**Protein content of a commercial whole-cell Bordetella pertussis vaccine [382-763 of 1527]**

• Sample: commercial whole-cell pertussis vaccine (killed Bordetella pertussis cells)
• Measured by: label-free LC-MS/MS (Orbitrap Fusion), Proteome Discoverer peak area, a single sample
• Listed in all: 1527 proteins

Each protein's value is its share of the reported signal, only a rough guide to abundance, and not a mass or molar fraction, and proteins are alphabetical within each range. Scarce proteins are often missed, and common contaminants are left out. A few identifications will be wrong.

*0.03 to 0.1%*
gene name	accession	protein name
adhI	Q7VT06	S-(hydroxymethyl)glutathione dehydrogenase
adk	P0DKX8	Adenylate kinase
argA	Q7VWC5	Amino-acid acetyltransferase
argD1	Q7VTJ7	Acetylornithine aminotransferase 1
argF	Q7VTJ8	Ornithine carbamoyltransferase
atpF	Q7VU48	ATP synthase subunit b
atpG	Q7VU45	ATP synthase gamma chain
BP0116	Q7W0J9	DUF1840 family protein
BP0141	Q7W0I3	Probable iron-sulfur binding oxidase
BP0233	Q7W0B5	GntR family transcriptional regulator
BP0454	Q7VSH0	Putative exported protein
BP0478	Q7VSF0	Probable hydrolase
BP0547	Q7VS93	Cytokinin riboside 5'-monophosphate phosphoribohydrolase
BP0559	Q7VS82	Probable aminotransferase
BP0596	Q7VS53	Putative membrane protein
BP0628	Q7VS26	Putative pyruvate dehydrogenase E1 beta subunit
BP0664	Q7VRZ5	Putative exported protein
BP0667	Q7VRZ2	AsnC-family transcriptional regulator
BP0700	Q7W008	Probable hydrolase
BP0800	Q7VZT6	Probable zinc-binding dehydrogenase
BP1079	Q7VZ55	CRM domain-containing protein
BP1103	Q7VZ36	Probable short chain dehydrogenase
BP1151	Q7VYZ8	Polyhydroxyalkanoate synthesis repressor PhaR
BP1222	Q7VYT5	Probable short-chain dehydrogenase
BP1428	Q7VYC1	Putative outer membrane protein
BP1446	Q7VYA4	Enoly-CoA hydratase
BP1587	Q7VXY4	YicC family protein
BP1613	Q7VXW3	Probable LysR-family transcriptional regulator
BP1702	Q7VXP5	Probable enoyl-CoA hydratase/isomerase
BP1758	Q7VXJ9	Probable fatty acid desaturase
BP1849	Q7VXD0	Uncharacterized protein
BP2173	Q7VWN4	Putative ferredoxin
BP2213	Q7VWK1	GatB/YqeY domain-containing protein
BP2308	Q7VWE9	Probable transcriptional regulatory protein BP2308
BP2359	Q7VWA3	FAD assembly factor SdhE
BP2377	Q7VW88	Putative AMP-binding protein
BP2378	Q7VW87	Putative transferase
BP2396	Q7VW70	Putative binding-protein-dependent transport periplasmic protein
BP2403	Q7VW64	Putative electron transfer flavoprotein-ubiquinone oxidoreductase
BP2416	Q7VW53	Putative LysR-family transcriptional regulator
BP2454	Q7VW20	Putative oxidoreductase
BP2536	Q7VVV0	Putative uroporphyrinogen-III synthase
BP2571	Q7VVR7	Putative transcriptional regulatory protein
BP2581	Q7VVQ9	Uncharacterized protein
BP2735	Q7VVD8	Ubiquinone biosynthesis accessory factor UbiK
BP2743	Q7VVD3	Putative ABC transport protein, ATP-binding component
BP2744	Q7VVD2	Putative ABC transport protein, ATP-binding component
BP2799	Q7VV86	Probable geranyltranstransferase
BP2934	Q7VUY1	Putative two component system response regulator
BP2963	Q7VUV7	Putative exported solute binding protein
BP3012	Q7VUR4	Putative membrane protein
BP3036	Q7VUP2	Putative hydrolase
BP3037	Q7VUP1	DM2 domain-containing protein
BP3047	Q7VUN4	Cell division protein ZapA
BP3048	Q7VUN3	Uncharacterized protein
BP3051	Q7VUN1	Putative membrane protein
BP3217	Q7VUA2	OsmC-like protein
BP3276	Q7VU53	PDZ domain-containing protein
BP3345	Q7VU01	Putative TolR-like translocation protein
BP3441	Q7VTS0	Phasin domain-containing protein
BP3467	Q7VTP8	Putative exported protein
BP3511	Q7VTL6	Uncharacterized protein
BP3543	Q7VTJ3	Putative D-isomer specific 2-hydroxyacid dehydrogenase
BP3571	Q7VTG9	Putative aminotransferase
BP3605	Q7VTD9	Phytanoyl-CoA dioxygenase
BP3757	Q7VT00	Putative ABC transporter, ATP-binding protein
BP3819	Q7VSV3	Copper resistance protein NlpE
BP3870	Q7VSQ8	Probable aminotransferase
bvgS	P16575	Virulence sensor protein BvgS
cyoA	Q7VUY2	Ubiquinol oxidase subunit 2
cyoB	Q7VUY3	Ubiquinol oxidase polypeptide I
cysS	Q7VX96	Cysteine--tRNA ligase
def2	Q7VS88	Peptide deformylase 2
dnt	Q7VTS2	Dermonecrotic toxin
efp	Q7VX16	Elongation factor P
era	Q7VW40	GTPase Era
ffh	Q7W0M3	Signal recognition particle protein
ftsH	Q7VZ57	ATP-dependent zinc metalloprotease FtsH
ftsK	Q7VW05	Putative cell division protein
gatA	Q7VSN2	Glutamyl-tRNA(Gln) amidotransferase subunit A
ggt	Q7W098	Gamma-glutamyltranspeptidase
glnA	Q7VXX6	Glutamine synthetase
glnB	Q7VVG9	Nitrogen regulatory protein
gpsA	Q7VS47	Glycerol-3-phosphate dehydrogenase [NAD(P)+]
grpE	Q7VVY0	Protein GrpE
gshB	Q7VY62	Glutathione synthetase
hemB	Q7VTA2	Delta-aminolevulinic acid dehydratase
hisZ	Q7VWM0	ATP phosphoribosyltransferase regulatory subunit
hmgA	Q7VUG2	Homogentisate 1,2-dioxygenase
hmgcL	Q7VS85	Hydroxymethylglutaryl-CoA lyase
hslU	Q7VUJ9	ATP-dependent protease ATPase subunit HslU
htpX	Q7VWH2	Protease HtpX homolog
ilvA	Q7W0I4	L-threonine dehydratase
ilvH	Q7VZU5	Acetolactate synthase small subunit
infC	Q7VY63	Translation initiation factor IF-3
ispG	Q7VWL0	4-hydroxy-3-methylbut-2-en-1-yl diphosphate synthase (flavodoxin)
lapB	Q7VZF7	Lipopolysaccharide assembly protein B
leuC	Q7VY75	3-isopropylmalate dehydratase large subunit
livJ	Q7VYN1	Leu/ile/val-binding protein
lpxD	Q7VYC0	UDP-3-O-acylglucosamine N-acyltransferase
metC	Q7W0K3	Cystathionine beta-lyase
minE	Q7VU91	Cell division topological specificity factor
mmsB	Q7VYA3	3-hydroxyisobutyrate dehydrogenase
moaC	Q7VVF8	Cyclic pyranopterin monophosphate synthase
mpl	Q7VUS5	UDP-N-acetylmuramate--L-alanyl-gamma-D-glutamyl-meso-2,6-diaminoheptandioate ligase
mraZ	Q7VUP5	Transcriptional regulator MraZ
murC	Q7VUQ4	UDP-N-acetylmuramate--L-alanine ligase
nadC	Q7VT31	Putative nicotinate-nucleotide pyrophosphorylase
nadK	Q7VVX6	NAD kinase
nrdA	Q7VUU1	Ribonucleoside-diphosphate reductase
nuoB	Q7VZQ4	NADH-quinone oxidoreductase subunit B
nuoC	Q7VZQ3	NADH-quinone oxidoreductase subunit C
nuoE	Q7VZQ1	Respiratory-chain NADH dehydrogenase I, 24 kDa subunit
nuoH	Q7VZP8	NADH-quinone oxidoreductase subunit H
nuoI	Q7VZP7	NADH-quinone oxidoreductase subunit I
nusB	Q7VTN3	Transcription antitermination protein NusB
orn	Q7VVH7	Oligoribonuclease
parA	Q7W0S8	ParA family protein
pdxH	Q7VU72	Pyridoxine/pyridoxamine 5'-phosphate oxidase
phbB	Q7VYZ9	Acetoacetyl-CoA reductase
pmi	Q7VZK8	Putative mannose-6-phosphate isomerase
polA	Q7VYQ6	DNA polymerase I
ppk	Q7VZ62	Polyphosphate kinase
ptxE	P04981	Pertussis toxin subunit 5
purE	Q7VY37	N5-carboxyaminoimidazole ribonucleotide mutase
purK	Q7VY36	N5-carboxyaminoimidazole ribonucleotide synthase
queF	Q7VWV5	NADPH-dependent 7-cyano-7-deazaguanine reductase
rimP	Q7VYR4	Ribosome maturation factor RimP
rkpK	Q7VT29	Putative UDP-glucose 6-dehydrogenase
rlmB	Q7VTK4	23S rRNA (guanosine-2'-O-)-methyltransferase RlmB
rlmD	Q7VXM6	23S rRNA (uracil(1939)-C(5))-methyltransferase RlmD
rnc	Q7VW39	Ribonuclease 3
rne	Q7VSF2	Ribonuclease E
rnr	Q7VTK5	Ribonuclease R
rpe	Q7VU62	Ribulose-phosphate 3-epimerase
rplN	Q7VTC1	Large ribosomal subunit protein uL14
rplO	Q7VTB2	Large ribosomal subunit protein uL15
rplS	Q7VZE0	Large ribosomal subunit protein bL19
rplT	Q7VVR3	Large ribosomal subunit protein bL20
rplU	Q7VZX4	Large ribosomal subunit protein bL21
rpoP	Q7W012	Nitrogen regulatory IIA protein
rpsD	P0A4C5	Small ribosomal subunit protein uS4
rpsI	Q7VUV9	Small ribosomal subunit protein uS9
rpsK	Q7VTA7	Small ribosomal subunit protein uS11
rsfS	Q7VWE5	Ribosomal silencing factor RsfS
serB	Q7VZN4	Phosphoserine phosphatase
serC	Q7VZG4	Phosphoserine aminotransferase
serS	Q7VW08	Serine--tRNA ligase
suhB	Q7VXA2	Inositol-1-monophosphatase
tal	Q7VY99	Transaldolase
thiC	Q7W0D7	Phosphomethylpyrimidine synthase
thrC	Q7VVA2	Threonine synthase
tmk	Q7VXD2	Thymidylate kinase
trpC	Q7VU67	Indole-3-glycerol phosphate synthase
ubiE	Q7W0H1	Ubiquinone/menaquinone biosynthesis C-methyltransferase UbiE
valS	Q7VWK6	Valine--tRNA ligase
yidC	P65622	Membrane protein insertase YidC

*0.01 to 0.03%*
symbol	protein id	protein name
amn	Q7VXY8	AMP nucleosidase
apaH	Q7W041	Bis(5'-nucleosyl)-tetraphosphatase, symmetrical
aroB	Q7VT93	3-dehydroquinate synthase
aroC	Q7VY92	Chorismate synthase
bamA	Q7VYC2	Outer membrane protein assembly factor BamA
bcrH2	Q79GQ4	Putative regulatory protein
BP0075	Q7W0M7	Probable glutathione S-transferase
BP0132	Q7W0I8	Putative membrane protein
BP0163	Q7W0G9	Ubiquinone biosynthesis accessory factor UbiJ
BP0182	Q7W0F5	Iron-sulfur cluster carrier protein
BP0217	Q7W0C8	3-hydroxybutyryl-CoA dehydrogenase
BP0240	Q7W0A9	Histidinol-phosphatase
BP0262	Q7W091	Probable ATP-binding component of ABC transporter
BP0301	Q7W061	Putative ABC transporter substrate binding protein
BP0465	Q7VSG0	Probable aldehyde dehydrogenase
BP0499	Q7VSD4	Tir chaperone protein (CesT)
BP0558	Q7VS83	Amino acid-binding periplasmic protein
BP0561	Q7VS81	Putative exported protein
BP0572	Q7VS71	Putative two-component response regulator
BP0598	Q7VS51	Putative glutamate--cysteine ligase 2
BP0659	Q7VS00	Probable zinc-binding dehydrogenase
BP0663	Q7VRZ6	Uncharacterized protein
BP0697	Q7W011	ABC transporter
BP0701	Q7W007	Arabinose-5-phosphate isomerase
BP0718	Q7VZZ7	Carboxyvinyl-carboxyphosphonate phosphorylmutase
BP0777	Q7U364	Probable Zinc-binding dehydrogenase
BP0870	Q7VZM7	Putative exported protein
BP0900	Q7VZK2	Probable oxidoreductase
BP0964	Q7VZE8	Probable acyl-CoA dehydrogenase
BP1004	Q7VZB5	Phosphate acetyl/butaryl transferase
BP1012	Q7VZA9	MerR family transcriptional regulator
BP1066	Q7VZ67	Barstar (barnase inhibitor) domain-containing protein
BP1087	Q7VZ50	CBS domain-containing protein
BP1115	Q7VZ26	Probable hydrolase
BP1116	Q7VZ25	Polymerase/histidinol phosphatase N-terminal domain-containing protein
BP1253	Q7VYQ7	Cytokinin riboside 5'-monophosphate phosphoribohydrolase
BP1256	Q7VYQ4	Putative carboxymethylenebutenolidase
BP1296	Q7VYM2	Putative lipoprotein
BP1297	Q7VYM1	Putative lipoate-protein ligase A
BP1320	Q7VYK5	Pyridoxal phosphate homeostasis protein
BP1362	Q7VYH7	Putative amino-acid ABC transporter, ATP-binding protein
BP1470	Q7VY84	Putative iron-sulfur binding protein
BP1506	Q7VY56	Putative exported protein
BP1535	Q7VY28	Putative thiamine-pyrophosphate-requiring enzyme
BP1550	Q7VY13	Nucleoid-associated protein BP1550
BP1590	Q7VXY1	Probable transcriptional regulator
BP1707	Q7VXP0	Putative ABC-transport protein, ATP-binding component
BP1749	Q7VXK7	Putative AsnC-family transcriptional regulator
BP1806	Q7VXG4	MGS-like domain-containing protein
BP1838	Q7VXD9	Putative exported protein
BP1843	Q7VXD5	Endoribonuclease L-PSP/chorismate mutase-like domain-containing protein
BP1845	Q7VXD4	Folate-binding protein
BP1874	Q7VXB6	Putative amidase
BP1986	Q7VX36	Putative ABC transporter, ATP-binding protein
BP2017	Q7VX09	Putative haloacid-type dehydrogenase
BP2037	Q7VWZ4	N-acetyltransferase domain-containing protein
BP2057	Q7VWX7	Putative ABC-transporter ATP-binding protein
BP2058	Q7VWX6	Putative tautomerase
BP2068	Q7VWW8	Putative exported protein
BP2110	Q7VWT3	Putative exodeoxyribonuclease III
BP2177	Q7VWN0	N-acetyltransferase domain-containing protein
BP2200	Q7VWK9	Putative membrane protein
BP2304	Q7VWF3	Putative 2-hydroxyacid dehydrogenase
BP2328	Q7VWD2	Putative transferase
BP2387	Q7VW78	DUF1330 domain-containing protein
BP2393	Q7VW73	Probable D-aminopeptidase
BP2397	Q7VW69	Putative ABC transporter ATP-binding subunit
BP2398	Q7VW68	Putative L-asparaginase
BP2447	Q7VW25	7-methyl-GTP pyrophosphatase
BP2500	Q7VVY1	Putative thioredoxin
BP2645	Q7VVL0	Putative IclR-family regulatory protein
BP2703	Q7VVG5	Putative NAD(P)H nitroreductase
BP2750	Q7VVC7	Lipoprotein
BP2751	Q7VVC6	Putative membrane protein
BP2757	Q7VVC0	Putative cold-shock protein
BP2764	Q7VVB4	Putative biopolymer transport protein
BP2810	Q7VV76	Putative hydrolase
BP2813	Q7VV74	Inositol monophosphatase-family protein
BP2865	Q7VV40	Thioesterase domain-containing protein
BP2885	Q7VV25	Putative exported protein
BP3013	Q7VUR3	Glyoxalase-like domain-containing protein
BP3034	Q7VUP4	Putative ABC transporter ATP-binding protein
BP3052	Q7VUN0	Putative gamma-glutamyltranspeptidase
BP3066	Q7VUM0	Methylenetetrahydrofolate reductase
BP3075	Q7VUL1	DUF484 family protein
BP3115	Q7VUI0	AAA family ATPase
BP3136	Q7VUG0	Putative sulfatase
BP3146	Q7VUF0	Putative asparagine synthase
BP3223	Q7VU97	Two-component sensor kinase
BP3238	Q7VU85	Putative glycosyl transferase
BP3253	Q7VU70	Putative conserved exported protein
BP3277	Q7VU52	Putative enoyl-CoA hydratase
BP3390	Q7VTW2	Putative phage repressor protein
BP3403	Q7VTV0	UTP--glucose-1-phosphate uridylyltransferase
BP3419	Q7VTT8	NAD-dependent epimerase/dehydratase domain-containing protein
BP3433	Q7VTS7	DUF934 domain-containing protein
BP3434	Q7VTS6	Putative exported protein
BP3435	Q7VTS5	DUF6817 domain-containing protein
BP3483	Q7VTN6	Haloacid dehalogenase-like hydrolase
BP3572	Q7VTG8	Putative solute-binding periplasmic protein
BP3602	Q7VTE2	Putative cytidylyltransferase
BP3659	Q7VT91	Putative glutathione S-transferase
BP3732	Q7VT25	Putative exported protein
BP3750	Q7VT07	S-formylglutathione hydrolase
BP3809	Q7VSW1	8-oxo-dGTP diphosphatase
BP3827	Q7VSU5	Putative exported protein
BP3857	Q7VSS1	Putative hydrolase
bplC	Q79H47	Lipopolysaccharide biosynthesis protein
bplD	Q79H48	UDP-N-acetylglucosamine 2-epimerase
bvgR	Q79GT7	Regulatory protein BvgR
catD2	Q7W0C0	3-oxoadipate enol-lactone hydrolase
catI	Q7W0C4	3-oxoadipate CoA-transferase subunit A
catJ	Q7W0C3	3-oxoadipate CoA-transferase subunit B
clpA	Q7VVC4	ATP-dependent clp protease ATP-binding
coaX	Q45338	Type III pantothenate kinase
comL	Q7VZ03	Outer membrane protein assembly factor BamD
coq7	Q7VUE5	3-demethoxyubiquinol 3-hydroxylase
corC	Q7VZ89	Magnesium and cobalt efflux protein
cpdA	Q7VT10	3',5'-cyclic adenosine monophosphate phosphodiesterase CpdA
cutA	Q7VTA5	Putative periplasmic divalent cation tolerance protein
dadX	Q7VYT6	Alanine racemase
dapB	Q9X6Y9	4-hydroxy-tetrahydrodipicolinate reductase
dapF	Q7VUL2	Diaminopimelate epimerase
dbpA	Q7VUU9	Probable ATP-dependent RNA helicase
dfp	Q7VXK5	DNA/pantothenate metabolism flavoprotein
dksA	Q7VUK1	RNA polymerase-binding transcription factor DksA
dut	Q7VVR1	Deoxyuridine 5'-triphosphate nucleotidohydrolase
dxr	Q7VYC4	1-deoxy-D-xylulose 5-phosphate reductoisomerase
dxs	Q7VV87	1-deoxy-D-xylulose-5-phosphate synthase
engB	Q7VTA1	Probable GTP-binding protein EngB
fim2	P05788	Serotype 2 fimbrial subunit
fim3	P17835	Serotype 3 fimbrial subunit
fimC	P33410	Outer membrane usher protein FimC
fis	Q7VTU2	DNA-binding protein
fmt	Q7VS89	Methionyl-tRNA formyltransferase
folB	Q7VU55	7,8-dihydroneopterin aldolase
folC	Q7VYD7	FolC bifunctional protein [includes: folylpolyglutamate synthase and dihydrofolate synthase]
folE2	Q7VV88	GTP cyclohydrolase FolE2
fpr	Q7VXW8	Ferredoxin--NADP reductase
ftsE	Q7VSU0	Cell division ATP-binding protein
ftsZ	Q7VUQ8	Cell division protein FtsZ
gcvH	Q7W0E4	Glycine cleavage system H protein
glnE	Q7VYQ0	Bifunctional glutamine synthetase adenylyltransferase/adenylyl-removing enzyme
gloA	Q7W0Q1	Lactoylglutathione lyase
glpK	Q7VSU7	Glycerol kinase
glyQ	Q7W0Q6	Glycine--tRNA ligase alpha subunit
gmhA	Q7VSL8	Phosphoheptose isomerase
gmk	Q7VXZ3	Guanylate kinase
grxC	Q7VS45	Glutaredoxin 3
hemE	Q7VU41	Uroporphyrinogen decarboxylase
hisE	Q7VSY4	Phosphoribosyl-ATP pyrophosphatase
hisH	Q7VSY8	Imidazole glycerol phosphate synthase subunit HisH
hprK	Q7U365	HPr kinase/phosphorylase
ilvI	Q7VZU6	Acetolactate synthase
kynU	Q7VS87	Kynureninase
leuD2	Q7VY74	3-isopropylmalate dehydratase small subunit 2
ligA	Q7VRX7	DNA ligase
lptD	Q7VU13	LPS-assembly protein LptD
lptE	Q7VWY8	LPS-assembly lipoprotein LptE
lpxB	Q7VYB7	Lipid-A-disaccharide synthase
lpxH	Q7VX99	UDP-2,3-diacylglucosamine hydrolase
maiA	Q7TTH1	Maleate isomerase
metH	Q7VTE8	5-methyltetrahydrofolate--homocysteine methyltransferase
mfd	Q7VZN3	Transcription-repair-coupling factor
moaD	Q7VVF9	Molybdopterin converting factor
mobA	Q7VY88	Molybdenum cofactor guanylyltransferase
mobB	Q7VY90	Molybdopterin-guanine dinucleotide biosynthesis protein B
mscL	Q7W079	Large-conductance mechanosensitive channel
msrP	Q7VSE9	Protein-methionine-sulfoxide reductase catalytic subunit MsrP
mucB	Q7VW37	Putative sigma factor regulatory protein
obg	Q7VZX6	GTPase Obg
ompR	Q7VU98	Two component response regulator
panB	Q7VV53	3-methyl-2-oxobutanoate hydroxymethyltransferase
panD	Q7VXF8	Aspartate 1-decarboxylase
pcnB	Q7W0B0	Poly(A) polymerase I
pdxJ	Q7VWW0	Pyridoxine 5'-phosphate synthase
petA	Q7W080	Ubiquinol-cytochrome c reductase iron-sulfur subunit
petB	Q7W081	Cytochrome b
pheS	Q7VVR4	Phenylalanine--tRNA ligase alpha subunit
plsX	Q7VW28	Phosphate acyltransferase
plsY	Q7VXN3	Glycerol-3-phosphate acyltransferase
pncB	Q7VTF7	Nicotinate phosphoribosyltransferase
ppx	Q7VZ61	Exopolyphosphatase
prfB	Q7VZ35	Peptide chain release factor 2
prfC	Q7W0G3	Peptide chain release factor 3
proA	Q7VWZ0	Gamma-glutamyl phosphate reductase
ptsI	Q7VY59	Phosphoenolpyruvate-protein phosphotransferase
ptxC	P04979	Pertussis toxin subunit 3
purL	Q7VVJ1	Phosphoribosylformylglycinamidine synthase
pyrD	Q7VTR9	Dihydroorotate dehydrogenase (quinone)
queA	Q7VZ81	S-adenosylmethionine:tRNA ribosyltransferase-isomerase
queC	Q7W0D1	7-cyano-7-deazaguanine synthase
rfaE	Q7VZF6	ADP-heptose synthase
ribB	Q7VTN5	3,4-dihydroxy-2-butanone 4-phosphate synthase
ribE	Q7VV32	Riboflavin synthase alpha chain
ribF	Q7VXK2	Riboflavin biosynthesis protein
rimO	Q7VS95	Ribosomal protein uS12 methylthiotransferase RimO
rlmE	Q7VZ56	Ribosomal RNA large subunit methyltransferase E
rph	Q7VXY3	Ribonuclease PH
rpiA	Q7VWC1	Ribose-5-phosphate isomerase A
rplX	Q7VTC0	Large ribosomal subunit protein uL24
rpmA	Q7VZX5	Large ribosomal subunit protein bL27
rpmB	Q7VWY1	Large ribosomal subunit protein bL28
rpsH	Q7VTB7	Small ribosomal subunit protein uS8
rpsR	Q7VV91	Small ribosomal subunit protein bS18
rsmA	Q7VU11	Ribosomal RNA small subunit methyltransferase A
ruvB	Q7VTT6	Holliday junction branch migration complex subunit RuvB
sdhC	Q7VW99	Succinate dehydrogenase cytochrome B subunit
secF	Q7VZ85	Protein-export membrane protein SecF
spoT	Q7U362	Guanosine-3',5'-bis(Diphosphate) 3'-pyrophosphohydrolase
tatA	Q7VSY2	Sec-independent protein translocase protein TatA
tex	Q45388	Protein tex
thiD	Q7VTE4	Putative phosphomethylpyrimidine kinase
thrB	Q7VZ53	Homoserine kinase
tpm	Q7VZM5	Thiopurine S-methyltransferase
trhO	Q7W0F8	tRNA uridine(34) hydroxylase
trmB	Q7VT61	tRNA (guanine-N(7)-)-methyltransferase
trpF	Q7VY68	N-(5'-phosphoribosyl)anthranilate isomerase
trpS	Q7VZ05	Tryptophan--tRNA ligase
tviD	Q7VXV8	Putative N-terminal region of capsular polysaccharide biosynthesis protein (Partial)
tyrA	Q7VZG2	Prephenate dehydrogenase
ubiB	Q7W0G8	Probable protein kinase UbiB
ubiD	Q7VZ72	3-octaprenyl-4-hydroxybenzoate carboxy-lyase
uvrA	Q7VT90	UvrABC system protein A
uvrA2	Q7VU82	UvrABC system protein A